Chaetomium thermophilum Ribosomal protein L37 (CTHT_0011850)

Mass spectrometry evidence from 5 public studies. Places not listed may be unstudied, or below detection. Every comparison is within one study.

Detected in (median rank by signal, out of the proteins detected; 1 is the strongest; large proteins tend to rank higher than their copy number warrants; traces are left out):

  cultured cells [no. 160 of 5000 (1 study)]
  mycelium [no. 1500 of 3700 (1 study)]

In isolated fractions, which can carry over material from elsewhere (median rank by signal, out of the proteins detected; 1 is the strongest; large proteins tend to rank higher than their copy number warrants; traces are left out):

  cultured cells, high-molecular-weight SEC fractions [no. 120 of 3000 (1 study)]

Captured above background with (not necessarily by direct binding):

  IgG-Sepharose TAP pull-outs from mycelium of Chaetomium thermophilum; Naa15 pull-down vs untagged wild-type control: 4.8× (n=3)
  anti-FLAG pull-downs from Chaetomium thermophilum membranes; SND3-TwinStrep/CCDC47-FLAG pull-down vs wild-type control pull-down: 2.3× (n=4)
  ribosome-pellet fraction of anti-FLAG pull-downs from Chaetomium thermophilum membranes; SND3-TwinStrep/CCDC47-FLAG pull-down vs wild-type control pull-down, both in the ribosome-pellet fraction: 3× (n=4)